## 3-Aminobutyric acid

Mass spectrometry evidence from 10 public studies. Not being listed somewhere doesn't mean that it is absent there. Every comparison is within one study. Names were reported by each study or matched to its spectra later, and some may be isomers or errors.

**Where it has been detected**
- blood plasma (Mus musculus); 3 studies
- liver (Mus musculus); 2 studies
- melanoma xenograft tumor (Homo sapiens with Mus musculus); 1 study
- blood serum (Homo sapiens); 1 study
- liver (Rattus norvegicus); 1 study
- blood plasma (Rattus norvegicus); 1 study

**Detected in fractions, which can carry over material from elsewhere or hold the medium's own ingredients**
- reactor water, culture medium (microbial community); 1 study

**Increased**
- plasma of mice bearing A375 human melanoma xenografts | long-chain triglyceride ketogenic diet vs control diet | 40-fold (n=11)
- plasma of mice bearing A375 human melanoma xenografts | LCT-MCT ketogenic diet vs control diet | 50-fold (n=10)
- plasma of mice bearing WM3000 human melanoma xenografts | LCT-MCT ketogenic diet vs control diet | 60-fold (n=12)
- plasma of mice bearing WM3311 human melanoma xenografts | long-chain triglyceride ketogenic diet vs control diet | 38-fold (n=10); this study has 3 more such comparisons
- gastrocnemius muscle of 4-month-old male C57BL/6J mice | 48 h fasting vs control | quantified only in fasted (n=4)
- A375 human melanoma xenograft tumors in mice | long-chain triglyceride ketogenic diet vs control diet | 50-fold (n=12)
- A375 human melanoma xenograft tumors in mice | LCT-MCT ketogenic diet vs control diet | 58-fold (n=10)
- WM3000 human melanoma xenograft tumors in mice | long-chain triglyceride ketogenic diet vs control diet | 39-fold (n=12)
- WM3000 human melanoma xenograft tumors in mice | LCT-MCT ketogenic diet vs control diet | 30-fold (n=12); this study has 2 more such comparisons